== MPHOSPH8 M-phase phosphoprotein 8, Homo sapiens (entries 1 to 227 of 455) ==

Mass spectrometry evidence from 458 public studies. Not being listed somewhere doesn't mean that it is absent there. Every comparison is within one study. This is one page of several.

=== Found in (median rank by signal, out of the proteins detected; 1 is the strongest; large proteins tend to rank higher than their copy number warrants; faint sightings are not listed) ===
OV231 cells: #1100 of 7200 (1 study)
LS180 cells: #1800 of 11000 (1 study)
ovarian clear cell carcinoma cells: #1400 of 6100 (1 study)
iPSC-derived retinal pigment epithelium: #1600 of 7600 (1 study)
saliva: #620 of 1000 (1 study)
OV81.2 cells: #1700 of 7200 (1 study)
NCI-H660 cells: #2000 of 9500 (1 study)
PEO1 cells: #1700 of 6300 (1 study)
Merkel cell carcinoma xenograft tumor (Homo sapiens with Mus musculus): #2300 of 11000 (1 study)
22Rv1 cells: #1700 of 6000 (3 studies, 1300 to 2800)
A375R cells: #1700 of 5600 (1 study)
KYSE-270 cells: #2100 of 8300 (1 study)
vertebra bone marrow: #1700 of 5400 (1 study)
N/TERT-1 keratinocytes: #1900 of 6900 (1 study)
RPE-1 cells: #1600 of 4600 (1 study)
HEK293T cells (Homo sapiens with Severe acute respiratory syndrome coronavirus 2): #1800 of 5200 (1 study)
KBM-7 cells: #2100 of 7500 (1 study)
renal proximal tubular epithelial cells: #2200 of 7500 (1 study)
melanoma cells: #2200 of 7400 (1 study)
head and neck squamous cell carcinoma tumor: #2400 of 9200 (1 study)
testis: #1900 of 5700 (1 study)
CD4+ T cells: #2200 of 7700 (2 studies, 1600 to 2900)
renal proximal tubular epithelial cells (Homo sapiens with BK polyomavirus): #2200 of 7500 (1 study)
2-cell embryo: #2000 of 6100 (1 study)
BT-20 cells: #2400 of 8100 (1 study)
JJN-3 cells: #2400 of 8400 (1 study)
U1 cells (Homo sapiens with Human immunodeficiency virus 1): #2200 of 6400 (1 study)
NCI-H1568 cells: #2400 of 7200 (1 study)
OMM2.5 cells: #1600 of 3400 (1 study)
ARPE-19 cells: #2600 of 8300 (1 study)
urothelial cells (Homo sapiens with BK polyomavirus): #2500 of 7500 (1 study)
prostate tumor orthograft (Homo sapiens with Mus musculus): #1600 of 3100 (1 study)
fibroblasts (Homo sapiens with Human betaherpesvirus 5): #2400 of 6900 (1 study)
Huh7 cells (Homo sapiens with Severe acute respiratory syndrome coronavirus 2): #2500 of 7600 (1 study)
293T cells: #2500 of 7600 (1 study)
SEM cells: #2600 of 8100 (1 study)
TIG-3 cells: #2400 of 6700 (1 study)
293T cells (Homo sapiens with Severe acute respiratory syndrome coronavirus 2): #2600 of 7600 (1 study)
HAP1 cells: #2500 of 7100 (9 studies, middle half 2300 to 3800)
urothelial cells: #2600 of 7500 (1 study)
BT-549 cells: #2600 of 7500 (1 study)
T-ALL cells: #2100 of 4800 (2 studies, 1400 to 2800)
embryoid bodies: #2600 of 7200 (1 study)
KM12 cells: #2500 of 6700 (1 study)
proximal tubular epithelial cells: #2400 of 6400 (1 study)
AMO-1 cells: #2200 of 5300 (1 study)
HT-1080 cells: #2800 of 8200 (3 studies, 2700 to 3700)
Huh7 cells (Homo sapiens with SARS coronavirus): #2500 of 6500 (1 study)
NCI-H2030 cells: #2500 of 6200 (1 study)
foreskin fibroblasts: #2700 of 7200 (1 study)
OVCAR-3 cells: #2900 of 8700 (2 studies, 1700 to 4200)
NCI-H929 cells: #2900 of 8500 (1 study)
LP-1 cells: #2800 of 8100 (1 study)
OCI-AML3 cells: #2000 of 4100 (3 studies, 1200 to 3600)
SU.86.86 cells: #2900 of 7900 (1 study)
OCI-Ly1 cells: #2900 of 7900 (1 study)
cultured breast cell line: #2700 of 6900 (1 study)
Caco-2 cells: #2800 of 7400 (1 study)
MEL202 R625G-DEG cells: #2900 of 7900 (1 study)
VL-17A cells: #2600 of 6100 (1 study)
MCF7 cells: #2700 of 6900 (12 studies, middle half 2400 to 3500)
OCI-AML2 cells: #2200 of 4400 (2 studies, 1400 to 3000)
HSC-6 cells: #1900 of 3200 (1 study)
pelvis bone marrow: #2400 of 5500 (1 study)
Calu-3 cells: #2800 of 7400 (1 study)
COR-L24 cells: #3000 of 8500 (1 study)
peripheral blood AML blasts: #2500 of 5500 (1 study)
RC-K8 cells: #2900 of 7800 (1 study)
RT-112 cells: #1700 of 2600 (1 study)
Ishikawa cells: #2800 of 6800 (1 study)
U937 cells: #2600 of 5800 (5 studies, 1900 to 3400)
CHLA-266 cells: #1800 of 2700 (1 study)
neural progenitor cells: #2900 of 7300 (3 studies, 570 to 3300)
T2 cells: #2300 of 4700 (1 study)
SH-SY5Y cells: #3100 of 8000 (10 studies, middle half 2900 to 3800)
prostate cancer cells: #3400 of 9600 (1 study)
SW480 cells: #3000 of 7400 (6 studies, 1600 to 4000)
Huh7 cells (Homo sapiens with MERS coronavirus): #2900 of 6900 (1 study)
lymphoma cell lines: #3300 of 9100 (1 study)
KCNR cells: #3300 of 8700 (1 study)
pericytes (Homo sapiens with Severe acute respiratory syndrome coronavirus 2): #2800 of 6500 (1 study)
anterior lens capsule: #2600 of 5500 (1 study)
pericytes (Homo sapiens with Human immunodeficiency virus 1 with Severe acute respiratory syndrome coronavirus 2): #2800 of 6500 (1 study)
Jurkat cells: #2800 of 6500 (9 studies, middle half 2600 to 3600)
CD34+ hematopoietic stem/progenitor cells: #3000 of 7000 (1 study)
BeWo b30 cells: #2100 of 3400 (1 study)
HFFF-TERT fibroblasts (Homo sapiens with human cytomegalovirus): #2700 of 5800 (1 study)
GAMG cells: #3000 of 7000 (2 studies, 2700 to 3300)
MAST109 cells: #3400 of 8700 (1 study)
DAOY cells: #3000 of 7000 (1 study)
HEK293T cells: #2800 of 6200 (27 studies, middle half 2000 to 3600)
iPSC-derived cardiomyocytes: #3800 of 11000 (1 study)
kidney organoids: #2400 of 4200 (1 study)
pericytes: #2900 of 6500 (1 study)
skull bone marrow: #2400 of 4300 (1 study)
RKO cells: #2800 of 5900 (7 studies, 1900 to 4000)
Hs 578T cells: #2800 of 5800 (1 study)
iPSC-derived neural cells: #3400 of 8300 (1 study)
TT cells: #3300 of 8100 (1 study)
HCT116 cells: #3000 of 6700 (15 studies, middle half 2300 to 3800)
NALM-6 cells: #3400 of 8100 (1 study)
Caco-2 cells (Homo sapiens with Severe acute respiratory syndrome coronavirus 2): #2900 of 6100 (2 studies, 2700 to 3100)
LNCaP AI cells: #3100 of 6700 (1 study)
A375 cells: #2900 of 6100 (9 studies, middle half 2800 to 3300)
MCF7 and T47D cells: #3200 of 7400 (1 study)
MM.1S cells: #3200 of 7100 (2 studies, 3000 to 3300)
HEK293 cells: #3200 of 7100 (26 studies, middle half 2700 to 3500)
OPM-2 cells: #3400 of 8100 (1 study)
iPSC-derived neuronal cells: #3300 of 7600 (1 study)
U2OS cells: #3200 of 7000 (8 studies, middle half 2800 to 4400)
A549-hACE2 cells: #3200 of 6700 (1 study)
peripheral blood leukocytes: #2500 of 4100 (1 study)
MFM223 and MDA-MB-231 cells: #3200 of 6900 (1 study)
spleen: #2200 of 3200 (1 study)
PeTa cells: #2300 of 3700 (1 study)
A549-hACE2 cells (Homo sapiens with Severe acute respiratory syndrome coronavirus 2): #3200 of 6700 (1 study)
Mast97 cells: #3600 of 8700 (1 study)
VCaP cells: #3300 of 7100 (1 study)
LNCaP cells: #3400 of 7800 (2 studies, 3300 to 3600)
A549 cells (Homo sapiens with Human adenovirus C serotype 5): #2900 of 5600 (1 study)
hTERT RPE-1 cells: #3500 of 7800 (2 studies, 3000 to 3900)
PSN1 cells: #3700 of 8900 (1 study)
peripheral blood leukemia cells: #3000 of 5600 (3 studies, 2400 to 3200)
pluripotent stem cells: #3000 of 5600 (1 study)
A549 cells (Homo sapiens with Influenza A virus): #3700 of 8800 (2 studies, 2200 to 5200)
kidney tubular epithelial cells: #3800 of 9200 (1 study)
embryonic stem cells: #3400 of 7200 (5 studies, 2000 to 3600)
Ramos cells: #3200 of 6600 (1 study)
HT-29 cells: #3600 of 8300 (4 studies, 2100 to 5200)
fibroblasts: #3400 of 7300 (3 studies, 2400 to 4100)
AML cells: #3000 of 5700 (3 studies, 3000 to 3300)
SNU-423 cells: #3200 of 6600 (1 study)
BE(2)-C cells: #3400 of 7400 (1 study)
HSMM-C3 cells: #2600 of 4100 (1 study)
NBL-S cells: #2500 of 3900 (1 study)
trophectoderm-like cells: #3700 of 8600 (1 study)
glioma stem cells: #3400 of 7000 (3 studies, 1800 to 3600)
RH36 cells: #2600 of 4300 (1 study)
tumor: #3200 of 6200 (1 study)
MV4-11 cells: #3500 of 7700 (2 studies, 3200 to 3900)
Huh7 cells: #3500 of 7600 (7 studies, 2500 to 5400)
HEL92.1.7 cells: #3100 of 5800 (1 study)
SIG-M5 cells: #3100 of 5800 (1 study)
astrocytes: #3100 of 5600 (1 study)
AML blasts: #3100 of 5800 (2 studies, 2800 to 3400)
PC-3 cells: #3600 of 7600 (3 studies, 2000 to 3700)
KG-1a cells: #3200 of 6000 (1 study)
PL-21 cells: #3100 of 5700 (1 study)
induced pluripotent stem cells: #3700 of 7800 (11 studies, middle half 3200 to 4600)
SW1463 cells: #3800 of 8600 (1 study)
hESC-derived organoids: #3500 of 7200 (1 study)
skin-derived mast cells: #2700 of 4100 (1 study)
THP-1 cells: #3300 of 6100 (8 studies, middle half 2800 to 3500)
RPMI-8226 cells: #3300 of 6200 (2 studies, 3100 to 3500)
NB4 cells: #3200 of 6000 (1 study)
astrocytes (Homo sapiens with Human immunodeficiency virus 1 with Severe acute respiratory syndrome coronavirus 2): #3200 of 5600 (1 study)
telencephalic organoids: #3200 of 5900 (1 study)
AsPC-1 cells: #3500 of 6700 (1 study)
MOLM-13 cells: #3700 of 7600 (2 studies, 3300 to 4100)
colorectal cancer organoids: #3400 of 6300 (2 studies, 3000 to 3800)
RS4;11 cells: #3200 of 5800 (1 study)
gastric cancer cell lines: #3700 of 7500 (1 study)
A549-ACE2 cells (Homo sapiens with Severe acute respiratory syndrome coronavirus 2): #3200 of 5700 (3 studies, 3200 to 4300)
naive T cells: #3100 of 5400 (1 study)
D283 Med cells: #4200 of 9600 (1 study)
SNU-C5 cells (Homo sapiens with Escherichia coli): #4100 of 9100 (1 study)
articular chondrocytes: #3600 of 7200 (1 study)
T-REx-293 cells: #4100 of 8900 (1 study)
SNU-C5 cells: #3800 of 8000 (1 study)
HMy2.C1R cells: #3800 of 7700 (1 study)
Calu-3 cells (Homo sapiens with Severe acute respiratory syndrome coronavirus 2): #3700 of 7400 (2 studies, 3200 to 4300)
CD34+ bone marrow cells: #2800 of 4100 (1 study)
SET-2 cells: #3300 of 5900 (1 study)
SD-1 cells: #3300 of 5700 (1 study)
Hep3B2.1-7 cells: #3500 of 6600 (1 study)
DLD-1 cells: #3500 of 6600 (5 studies, 1800 to 4200)
MIA PaCa-2 cells: #3600 of 6800 (5 studies, 3200 to 4400)
ML-2 cells: #3300 of 5800 (1 study)
PANC-1 cells: #3900 of 7800 (3 studies, 3700 to 4700)
astrocytes (Homo sapiens with Severe acute respiratory syndrome coronavirus 2): #3300 of 5600 (1 study)
K562 cells: #3700 of 7100 (15 studies, middle half 3100 to 4100)
SW620 cells: #3700 of 7300 (2 studies, 3400 to 4100)
HaCaT cells (Homo sapiens with Human alphaherpesvirus 1): #3300 of 5800 (1 study)
QBI-293 cells: #3700 of 7000 (1 study)
cultured cancer cells: #4000 of 8300 (1 study)
HaCaT cells: #4000 of 8400 (3 studies, 3400 to 4200)
ME-1 cells: #3400 of 5800 (1 study)
1321N1 cells: #4600 of 11000 (1 study)
Flp-In 293 cells: #3900 of 7700 (1 study)
prostate cancer organoids: #3700 of 7100 (1 study)
A549-ACE2 cells: #3300 of 5700 (3 studies, 2900 to 4100)
pluripotent stem cell-derived neurons: #2800 of 4100 (1 study)
RD cells: #3900 of 7700 (2 studies, 3000 to 4800)
SK-MEL-239 cells: #3000 of 4700 (1 study)
K029A cells: #3500 of 6300 (1 study)
cancer cell lines: #3700 of 6900 (2 studies, 2900 to 4500)
MCF10A cells: #3800 of 7300 (4 studies, 2800 to 5400)
double-positive cells: #3400 of 5800 (1 study)
HPAC cells: #3500 of 6100 (1 study)
LM2 cells: #3800 of 7400 (1 study)
T24 cells: #3900 of 7700 (2 studies, 3600 to 4200)
BT-474 cells: #4000 of 8000 (2 studies, 3600 to 4400)
OVCAR-8 cells: #3600 of 6600 (1 study)
KG-1 cells: #3500 of 6000 (1 study)
peripheral blood mononuclear cells: #3500 of 5900 (3 studies, 3400 to 3700)
neurons: #3400 of 5800 (1 study)
SUM159PT cells: #3700 of 6800 (2 studies, 2400 to 5000)
cervical squamous cell carcinoma cells: #3600 of 6300 (1 study)
HMC3 cells: #4000 of 8100 (2 studies, 2900 to 5200)
A549-ACE2 cells (Homo sapiens with Severe acute respiratory syndrome-related coronavirus): #3400 of 5700 (1 study)
PLB-985 cells: #3500 of 5900 (1 study)
pancreatic tumor: #4100 of 8200 (2 studies, 3900 to 4300)
iPSC-derived astrocytes: #3700 of 6800 (3 studies, 3600 to 3900)
T47D cells: #3500 of 5900 (1 study)
OCI-AML5 cells: #3500 of 5900 (1 study)
cerebral organoids: #4000 of 7500 (3 studies, 4000 to 4600)
HFFF-TERT fibroblasts (Homo sapiens with Human betaherpesvirus 5): #3800 of 7000 (2 studies, 3300 to 4300)
lentoid bodies: #4300 of 8700 (1 study)
LS1034 cells: #4100 of 7900 (1 study)
RCC4 cells: #3700 of 6300 (1 study)
lung: #4600 of 9800 (2 studies, 4000 to 5100)
MOLT-4 cells: #3400 of 5600 (2 studies, 3000 to 3900)
TEX cells: #3800 of 6800 (1 study)
JeKo-1 cells: #3400 of 5500 (1 study)
memory T cells: #3400 of 5500 (1 study)
giant cell tumor of bone cells: #3900 of 7000 (1 study)
A549 cells: #3900 of 6900 (15 studies, middle half 3300 to 4200)